Title: DNA mismatch repair protein Mlh1 (MLH1) in Sus scrofa

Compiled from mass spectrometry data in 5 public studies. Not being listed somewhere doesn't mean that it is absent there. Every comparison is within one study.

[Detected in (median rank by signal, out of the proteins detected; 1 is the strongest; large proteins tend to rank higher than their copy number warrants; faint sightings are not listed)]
* granulosa cells; rank 600 of 3100 (1 study)
* longissimus dorsi muscle; rank 1300 of 5100 (1 study)
* pancreatic ductal organoids; rank 4100 of 8300 (1 study)
* pancreas; rank 3700 of 6500 (2 studies, 3300 to 4200)